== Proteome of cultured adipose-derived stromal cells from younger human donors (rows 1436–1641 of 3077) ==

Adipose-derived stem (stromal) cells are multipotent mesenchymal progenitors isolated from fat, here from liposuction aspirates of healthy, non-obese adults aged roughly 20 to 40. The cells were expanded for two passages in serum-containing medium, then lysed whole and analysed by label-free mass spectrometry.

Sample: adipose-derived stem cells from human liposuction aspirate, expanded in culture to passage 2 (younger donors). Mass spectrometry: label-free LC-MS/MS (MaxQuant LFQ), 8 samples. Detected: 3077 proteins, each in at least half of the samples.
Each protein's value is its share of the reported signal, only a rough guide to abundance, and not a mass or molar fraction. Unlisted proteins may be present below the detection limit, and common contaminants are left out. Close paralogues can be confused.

Rank	Symbol	Accession	Description	Abundance (ppm)	Found in
1436	PRPF4	O43172	U4/U6 small nuclear ribonucleoprotein Prp4	71	8/8
1437	CHD4	Q14839	Chromodomain-helicase-DNA-binding protein 4	71	7/8
1438	MME	P08473	Neprilysin	71	8/8
1439	NCKAP1	Q9Y2A7	Nck-associated protein 1	71	8/8
1440	NIPSNAP3A	Q9UFN0	Protein NipSnap homolog 3A	71	8/8
1441	LAMTOR2	Q9Y2Q5	Ragulator complex protein LAMTOR2	71	8/8
1442	ARL3	P36405	ADP-ribosylation factor-like protein 3	71	8/8
1443	COPS4	Q9BT78	COP9 signalosome complex subunit 4	71	8/8
1444	DNAJC9	Q8WXX5	DnaJ homolog subfamily C member 9	70	8/8
1445	GRHPR	Q9UBQ7	Glyoxylate reductase/hydroxypyruvate reductase	70	8/8
1446	ADGRL2	O95490	Adhesion G protein-coupled receptor L2	70	6/8
1447	SLFN5	Q08AF3	Schlafen family member 5	70	8/8
1448	YIF1B	Q5BJH7	Protein YIF1B	70	8/8
1449	GOT1	P17174	Aspartate aminotransferase, cytoplasmic	70	8/8
1450	MEAK7	Q6P9B6	MTOR-associated protein MEAK7	70	8/8
1451	PCYT1A	P49585	Choline-phosphate cytidylyltransferase A	70	8/8
1452	MTOR	P42345	Serine/threonine-protein kinase mTOR	70	7/8
1453	TIMM9	Q9Y5J7	Mitochondrial import inner membrane translocase subunit Tim9	70	8/8
1454	MYO1E	Q12965	Unconventional myosin-Ie	70	8/8
1455	RAB3B	P20337	Ras-related protein Rab-3B	70	8/8
1456	NOP2	P46087	28S rRNA (cytosine(4447)-C(5))-methyltransferase	70	8/8
1457	RAB13	P51153	Ras-related protein Rab-13	70	8/8
1458	DYNLL2	Q96FJ2	Dynein light chain 2, cytoplasmic	69	8/8
1459	FDPS	P14324	Farnesyl pyrophosphate synthase	69	8/8
1460	PDLIM2	Q96JY6	PDZ and LIM domain protein 2	69	7/8
1461	KPNA1	P52294	Importin subunit alpha-5	69	6/8
1462	PLAUR	Q03405	Urokinase plasminogen activator surface receptor	69	8/8
1463	MCM6	Q14566	DNA replication licensing factor MCM6	69	8/8
1464	GLIPR2	Q9H4G4	Golgi-associated plant pathogenesis-related protein 1	69	8/8
1465	IPO9	Q96P70	Importin-9	69	8/8
1466	MCM5	P33992	DNA replication licensing factor MCM5	69	8/8
1467	RRM1	P23921	Ribonucleoside-diphosphate reductase large subunit	69	8/8
1468	GSS	P48637	Glutathione synthetase	69	8/8
1469	CYC1	P08574	Cytochrome c1, heme protein, mitochondrial	69	8/8
1470	UCHL3	P15374	Ubiquitin carboxyl-terminal hydrolase isozyme L3	69	8/8
1471	TRIM25	Q14258	E3 ubiquitin/ISG15 ligase TRIM25	69	8/8
1472	RAB23	Q9ULC3	Ras-related protein Rab-23	68	8/8
1473	AP3B1	O00203	AP-3 complex subunit beta-1	68	8/8
1474	RAB8A	P61006	Ras-related protein Rab-8A	68	8/8
1475	COPS2	P61201	COP9 signalosome complex subunit 2	68	8/8
1476	MAP2K1	Q02750	Dual specificity mitogen-activated protein kinase kinase 1	68	8/8
1477	PTK7	Q13308	Inactive tyrosine-protein kinase 7	68	8/8
1478	RO60	P10155	RNA-binding protein RO60	68	8/8
1479	FKBP11	Q9NYL4	Peptidyl-prolyl cis-trans isomerase FKBP11	68	8/8
1480	ABCF1	Q8NE71	ATP-binding cassette sub-family F member 1	68	8/8
1481	HPCAL1	P37235	Hippocalcin-like protein 1	68	8/8
1482	SLIRP	Q9GZT3	SRA stem-loop-interacting RNA-binding protein, mitochondrial	68	8/8
1483	PPFIBP1	Q86W92	Liprin-beta-1	67	8/8
1484	SCAMP3	O14828	Secretory carrier-associated membrane protein 3	67	8/8
1485	TBCA	O75347	Tubulin-specific chaperone A	67	8/8
1486	GOLIM4	O00461	Golgi integral membrane protein 4	67	8/8
1487	RBPMS	Q93062	RNA-binding protein with multiple splicing	67	8/8
1488	CBFB	Q13951	Core-binding factor subunit beta	67	7/8
1489	XRN2	Q9H0D6	5'-3' exoribonuclease 2	67	8/8
1490	LMCD1	Q9NZU5	LIM and cysteine-rich domains protein 1	67	8/8
1491	GSTM3	P21266	Glutathione S-transferase Mu 3	67	8/8
1492	ARHGEF2	Q92974	Rho guanine nucleotide exchange factor 2	67	8/8
1493	JAK1	P23458	Tyrosine-protein kinase JAK1	67	8/8
1494	TXLNA	P40222	Alpha-taxilin	67	8/8
1495	ARF6	P62330	ADP-ribosylation factor 6	67	8/8
1496	PMPCA	Q10713	Mitochondrial-processing peptidase subunit alpha	66	8/8
1497	RCC1	P18754	Regulator of chromosome condensation	66	8/8
1498	HSPG2	P98160	Basement membrane-specific heparan sulfate proteoglycan core protein	66	8/8
1499	NAA50	Q9GZZ1	N-alpha-acetyltransferase 50	66	8/8
1500	COPS6	Q7L5N1	COP9 signalosome complex subunit 6	66	8/8
1501	RPA2	P15927	Replication protein A 32 kDa subunit	66	8/8
1502	XPNPEP1	Q9NQW7	Xaa-Pro aminopeptidase 1	66	8/8
1503	PREP	P48147	Prolyl endopeptidase	66	8/8
1504	QKI	Q96PU8	KH domain-containing RNA-binding protein QKI	66	8/8
1505	NUP160	Q12769	Nuclear pore complex protein Nup160	66	8/8
1506	TMEM165	Q9HC07	Putative divalent cation/proton antiporter TMEM165	66	8/8
1507	MCRIP1	C9JLW8	Mapk-regulated corepressor-interacting protein 1	66	7/8
1508	OXSR1	O95747	Serine/threonine-protein kinase OSR1	66	8/8
1509	PFDN4	Q9NQP4	Prefoldin subunit 4	66	7/8
1510	FIG4	Q92562	Polyphosphoinositide phosphatase	65	5/8
1511	CDH11	P55287	Cadherin-11	65	8/8
1512	SNX6	Q9UNH7	Sorting nexin-6	65	8/8
1513	ATP6V1G1	O75348	V-type proton ATPase subunit G 1	65	8/8
1514	FEN1	P39748	Flap endonuclease 1	65	8/8
1515	SUPT5H	O00267	Transcription elongation factor SPT5	65	8/8
1516	SQSTM1	Q13501	Sequestosome-1	65	8/8
1517	USP9X	Q93008	Ubiquitin carboxyl-terminal hydrolase 9X	65	8/8
1518	TIMM44	O43615	Mitochondrial import inner membrane translocase subunit TIM44	65	8/8
1519	NOP58	Q9Y2X3	Nucleolar protein 58	65	8/8
1520	CPNE1	Q99829	Copine-1	65	8/8
1521	CLNS1A	P54105	Methylosome subunit pICln	65	7/8
1522	DPM1	O60762	Dolichol-phosphate mannosyltransferase subunit 1	65	8/8
1523	CARM1	Q86X55	Histone-arginine methyltransferase CARM1	65	7/8
1524	NPC2	P61916	NPC intracellular cholesterol transporter 2	65	8/8
1525	NRP1	O14786	Neuropilin-1	65	6/8
1526	NEK7	Q8TDX7	Serine/threonine-protein kinase Nek7	65	8/8
1527	VPS28	Q9UK41	Vacuolar protein sorting-associated protein 28 homolog	64	8/8
1528	ATP1B1	P05026	Sodium/potassium-transporting ATPase subunit beta-1	64	8/8
1529	PTGES2	Q9H7Z7	Prostaglandin E synthase 2	64	8/8
1530	TMEM87A	Q8NBN3	Transmembrane protein 87A	64	8/8
1531	HSPA13	P48723	Heat shock 70 kDa protein 13	64	8/8
1532	TBL3	Q12788	Transducin beta-like protein 3	64	8/8
1533	RAD23A	P54725	UV excision repair protein RAD23 homolog A	64	7/8
1534	ATP5MG	O75964	ATP synthase F(0) complex subunit g, mitochondrial	64	8/8
1535	MCM7	P33993	DNA replication licensing factor MCM7	64	8/8
1536	ADRM1	Q16186	Proteasomal ubiquitin receptor ADRM1	64	8/8
1537	NEFM	P07197	Neurofilament medium polypeptide	64	7/8
1538	PXDN	Q92626	Peroxidasin homolog	64	8/8
1539	YTHDF3	Q7Z739	YTH domain-containing family protein 3	64	8/8
1540	UROD	P06132	Uroporphyrinogen decarboxylase	64	8/8
1541	MLEC	Q14165	Malectin	64	8/8
1542	GLOD4	Q9HC38	Glyoxalase domain-containing protein 4	64	8/8
1543	GCLM	P48507	Glutamate--cysteine ligase regulatory subunit	64	8/8
1544	CRIP1	P50238	Cysteine-rich protein 1	64	7/8
1545	FAF2	Q96CS3	FAS-associated factor 2	63	8/8
1546	NUP107	P57740	Nuclear pore complex protein Nup107	63	8/8
1547	SF3A2	Q15428	Splicing factor 3A subunit 2	63	8/8
1548	MYLK	Q15746	Myosin light chain kinase, smooth muscle	63	8/8
1549	SCRIB	Q14160	Protein scribble homolog	63	7/8
1550	GSR	P00390	Glutathione reductase, mitochondrial	63	8/8
1551	SCYL1	Q96KG9	N-terminal kinase-like protein	63	7/8
1552	POLR2E	P19388	DNA-directed RNA polymerases I, II, and III subunit RPABC1	63	8/8
1553	FBLL1	A6NHQ2	RNA 2'-O-methyltransferase FBLL1	63	5/8
1554	ADPGK	Q9BRR6	ADP-dependent glucokinase	63	8/8
1555	DNAJC10	Q8IXB1	DnaJ homolog subfamily C member 10	63	8/8
1556	F3	P13726	Tissue factor	63	7/8
1557	TTC1	Q99614	Tetratricopeptide repeat protein 1	63	8/8
1558	LRRC15	Q8TF66	Leucine-rich repeat-containing protein 15	63	8/8
1559	PBDC1	Q9BVG4	Protein PBDC1	62	8/8
1560	RAP1GDS1	P52306	Rap1 GTPase-GDP dissociation stimulator 1	62	8/8
1561	SNX2	O60749	Sorting nexin-2	62	8/8
1562	CD109	Q6YHK3	CD109 antigen	62	8/8
1563	PRKRA	O75569	Interferon-inducible double-stranded RNA-dependent protein kinase activator A	62	8/8
1564	PSIP1	O75475	PC4 and SFRS1-interacting protein	62	8/8
1565	POGLUT3	Q7Z4H8	Protein O-glucosyltransferase 3	62	8/8
1566	NUDT5	Q9UKK9	ADP-sugar pyrophosphatase	62	8/8
1567	EGFR	P00533	Epidermal growth factor receptor	62	8/8
1568	LRRFIP1	Q32MZ4	Leucine-rich repeat flightless-interacting protein 1	62	8/8
1569	NUP205	Q92621	Nuclear pore complex protein Nup205	62	8/8
1570	SRSF11	Q05519	Serine/arginine-rich splicing factor 11	62	8/8
1571	PPP1CC	P36873	Serine/threonine-protein phosphatase PP1-gamma catalytic subunit	62	7/8
1572	AP3S1	Q92572	AP-3 complex subunit sigma-1	61	7/8
1573	CETN2	P41208	Centrin-2	61	8/8
1574	POR	P16435	NADPH--cytochrome P450 reductase	61	8/8
1575	NHP2	Q9NX24	H/ACA ribonucleoprotein complex subunit 2	61	7/8
1576	TMEM33	P57088	Transmembrane protein 33	61	8/8
1577	GMPPA	Q96IJ6	Mannose-1-phosphate guanylyltransferase regulatory subunit alpha	61	8/8
1578	TM9SF4	Q92544	Transmembrane 9 superfamily member 4	61	8/8
1579	AP3M1	Q9Y2T2	AP-3 complex subunit mu-1	61	7/8
1580	FKBP8	Q14318	Peptidyl-prolyl cis-trans isomerase FKBP8	61	8/8
1581	COPG2	Q9UBF2	Coatomer subunit gamma-2	61	7/8
1582	SLC25A24	Q6NUK1	Mitochondrial adenyl nucleotide antiporter SLC25A24	61	8/8
1583	UBR4	Q5T4S7	E3 ubiquitin-protein ligase UBR4	61	8/8
1584	ATP2B1	P20020	Plasma membrane calcium-transporting ATPase 1	61	8/8
1585	U2SURP	O15042	U2 snRNP-associated SURP motif-containing protein	61	8/8
1586	GOPC	Q9HD26	Golgi-associated PDZ and coiled-coil motif-containing protein	61	8/8
1587	SMC3	Q9UQE7	Structural maintenance of chromosomes protein 3	61	8/8
1588	PPP2R2A	P63151	Serine/threonine-protein phosphatase 2A 55 kDa regulatory subunit B alpha isoform	60	8/8
1589	SF3B5	Q9BWJ5	Splicing factor 3B subunit 5	60	8/8
1590	BOP1	Q14137	Ribosome biogenesis protein BOP1	60	8/8
1591	CHCHD3	Q9NX63	MICOS complex subunit MIC19	60	8/8
1592	EPN1	Q9Y6I3	Epsin-1	60	8/8
1593	PAPSS1	O43252	Bifunctional 3'-phosphoadenosine 5'-phosphosulfate synthase 1	60	8/8
1594	PPM1G	O15355	Protein phosphatase 1G	60	8/8
1595	LAMB1	P07942	Laminin subunit beta-1	60	8/8
1596	GNS	P15586	N-acetylglucosamine-6-sulfatase	60	8/8
1597	H1-10	Q92522	Histone H1.10	60	8/8
1598	UFD1	Q92890	Ubiquitin recognition factor in ER-associated degradation protein 1	60	8/8
1599	LAMTOR4	Q0VGL1	Ragulator complex protein LAMTOR4	60	6/8
1600	DES	P17661	Desmin	60	8/8
1601	EDF1	O60869	Endothelial differentiation-related factor 1	60	8/8
1602	CZIB	Q9NWV4	CXXC motif containing zinc binding protein	60	8/8
1603	REEP5	Q00765	Receptor expression-enhancing protein 5	60	7/8
1604	CTNNA2	P26232	Catenin alpha-2	60	8/8
1605	LSM3	P62310	U6 snRNA-associated Sm-like protein LSm3	59	6/8
1606	CCAR1	Q8IX12	Cell division cycle and apoptosis regulator protein 1	59	8/8
1607	NDUFS4	O43181	NADH dehydrogenase [ubiquinone] iron-sulfur protein 4, mitochondrial	59	7/8
1608	NCBP1	Q09161	Nuclear cap-binding protein subunit 1	59	8/8
1609	STX7	O15400	Syntaxin-7	59	8/8
1610	TSFM	P43897	Elongation factor Ts, mitochondrial	59	8/8
1611	HLA-B	P01889	HLA class I histocompatibility antigen, B alpha chain	59	4/8
1612	NECAP2	Q9NVZ3	Adaptin ear-binding coat-associated protein 2	59	8/8
1613	GPS1	Q13098	COP9 signalosome complex subunit 1	59	8/8
1614	DYNC1LI1	Q9Y6G9	Cytoplasmic dynein 1 light intermediate chain 1	59	8/8
1615	NIT2	Q9NQR4	Omega-amidase NIT2	59	8/8
1616	SUMF2	Q8NBJ7	Inactive C-alpha-formylglycine-generating enzyme 2	59	8/8
1617	EPM2AIP1	Q7L775	EPM2A-interacting protein 1	59	4/8
1618	MYO1D	O94832	Unconventional myosin-Id	59	8/8
1619	CHP1	Q99653	Calcineurin B homologous protein 1	59	8/8
1620	TMED4	Q7Z7H5	Transmembrane emp24 domain-containing protein 4	59	8/8
1621	ACP1	P24666	Low molecular weight phosphotyrosine protein phosphatase	59	8/8
1622	GNL3	Q9BVP2	Guanine nucleotide-binding protein-like 3	59	8/8
1623	ERLEC1	Q96DZ1	Endoplasmic reticulum lectin 1	58	8/8
1624	OSBP	P22059	Oxysterol-binding protein 1	58	8/8
1625	PRPF31	Q8WWY3	U4/U6 small nuclear ribonucleoprotein Prp31	58	8/8
1626	CYGB	Q8WWM9	Cytoglobin	58	7/8
1627	PRPS2	P11908	Ribose-phosphate pyrophosphokinase 2	58	8/8
1628	CHTOP	Q9Y3Y2	Chromatin target of PRMT1 protein	58	8/8
1629	SLC25A1	P53007	Tricarboxylate transport protein, mitochondrial	58	8/8
1630	SLC25A11	Q02978	Mitochondrial 2-oxoglutarate/malate carrier protein	58	8/8
1631	DKC1	O60832	H/ACA ribonucleoprotein complex subunit DKC1	58	8/8
1632	LTA4H	P09960	Leukotriene A-4 hydrolase	58	8/8
1633	ADI1	Q9BV57	Acireductone dioxygenase	58	8/8
1634	FABP4	P15090	Fatty acid-binding protein, adipocyte	58	8/8
1635	UNC45A	Q9H3U1	Protein unc-45 homolog A	58	8/8
1636	PLD3	Q8IV08	5'-3' exonuclease PLD3	58	8/8
1637	ARFIP1	P53367	Arfaptin-1	58	7/8
1638	AGPS	O00116	Alkyldihydroxyacetonephosphate synthase, peroxisomal	58	8/8
1639	ARMT1	Q9H993	Damage-control phosphatase ARMT1	57	8/8
1640	FAM91A1	Q658Y4	Protein FAM91A1	57	6/8
1641	SLC38A2	Q96QD8	Sodium-coupled neutral amino acid symporter 2	57	8/8